**5569582 60S ribosomal protein L22, Aedes aegypti**

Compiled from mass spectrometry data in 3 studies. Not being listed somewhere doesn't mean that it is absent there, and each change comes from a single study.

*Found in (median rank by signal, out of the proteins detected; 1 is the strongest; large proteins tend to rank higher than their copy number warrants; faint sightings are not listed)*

  Aag-2 cells — no. 190 of 1400 (1 study)
  Aag-2 cells (Aedes aegypti with Chikungunya virus) — no. 200 of 1300 (1 study)
  testis (Aedes aegypti with Wolbachia pipientis) — no. 310 of 2400 (1 study)
  adult female — no. 150 of 450 (1 study)
  larva — no. 220 of 860 (1 study)
  embryo (Aedes aegypti with Wolbachia pipientis) — no. 330 of 1000 (1 study)